Dipk2a (Divergent protein kinase domain 2A) in Rattus norvegicus

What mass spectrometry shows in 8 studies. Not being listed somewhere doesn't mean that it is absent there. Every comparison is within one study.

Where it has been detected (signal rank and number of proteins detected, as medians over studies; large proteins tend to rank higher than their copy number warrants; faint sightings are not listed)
astrocytes  #1300 of 3700 (1 study)
R28 cells  #1500 of 4200 (1 study)
neurointermediate lobe of pituitary  #3100 of 7000 (1 study)
atrial cardiomyocytes  #2800 of 4400 (1 study)
bone marrow mesenchymal stromal cells  #4000 of 7300 (1 study)
primitive heart tube  #4300 of 7100 (1 study)
INS-1E cells  #6400 of 10000 (1 study)

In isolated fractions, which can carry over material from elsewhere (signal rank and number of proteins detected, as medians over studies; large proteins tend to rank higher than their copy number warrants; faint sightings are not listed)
liver, microsomes  #1600 of 5400 (1 study)

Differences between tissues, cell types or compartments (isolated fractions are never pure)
Rattus norvegicus INS-1E cells; membrane fraction vs total lysate: 1.8x higher (n=3)
Rattus norvegicus INS-1E cells; nucleus vs total lysate: 2x higher (n=3)